== Mus musculus DNA helicase MCM9 (Mcm9) [Q2KHI9] ==

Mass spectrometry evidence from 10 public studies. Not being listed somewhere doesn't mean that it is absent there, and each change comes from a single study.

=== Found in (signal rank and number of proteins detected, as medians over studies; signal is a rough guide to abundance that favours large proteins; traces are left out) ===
B cells; rank 4200 of 7500 (1 study)

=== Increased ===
B cells purified from lymph nodes of adult C57BL/6 mice; anti-IgM + anti-CD40 (40 h) vs naive: quantified only in IgM + CD40 (n=3)
B cells purified from lymph nodes of adult C57BL/6 mice; anti-IgM + anti-CD40 + IL-4 (40 h) vs naive: quantified only in IgM + CD40 + IL-4 (n=3)
B cells purified from lymph nodes of adult C57BL/6 mice; anti-IgM + IL-4 (40 h) vs naive: quantified only in IgM + IL-4 (n=3)
CD8+ T cells from wild-type mice; CD3/CD28 stimulation for 48 h vs not stimulated, Foxk1 knockout: 3× (n=4)
allograft tumors of mouse melanoma cells grown in C57BL/6 mice; Ndufs4 knockout vs non-targeting control: 1.4× (n=4)

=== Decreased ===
cytoplasmic fraction of bone marrow cells from INR leukemic mice co-cultured with bone marrow endothelial cells; Compound 27 Elovl1 inhibitor (5 days) vs vehicle: 1.6× (n=3)
mouse EPP2 pancreatic cancer cells with doxycycline-induced Cas9; Ctu1 knockout vs control, both with 50 nM rapamycin: 1.6× (n=5)
mouse EPP2 pancreatic cancer cells with doxycycline-induced Cas9; Elp3 knockout vs control, both with 50 nM rapamycin: 1.7× (n=5)
sorted male germ cells from mouse testis; zygotene vs leptotene spermatocytes: quantified only in Leptotene (n=3)

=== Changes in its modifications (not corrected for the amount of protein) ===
S885 phosphorylation (Q2KHI9): mouse Ba/F3 pro-B cells expressing JAK2; JAK2 V617F vs wild-type JAK2, both untreated: 2.1× higher (n=4)
S885 phosphorylation (Q2KHI9): mouse Ba/F3 pro-B cells expressing JAK2 V617F; MEK inhibitor vs DMSO: quantified only in MEK inhibitor (n=4)
S885 phosphorylation (Q2KHI9): mouse Ba/F3 cells expressing FLT3-ITD with the insertion in the juxtamembrane domain; quizartinib (24 h) vs untreated: 1.9× lower (n=4)
S885 phosphorylation (Q2KHI9): ULK1/ULK2 double knockout mouse embryonic fibroblasts; HBSS starvation (1 h) vs fed DMEM, in ULK1-re-expressing cells: 3.1× lower (n=5)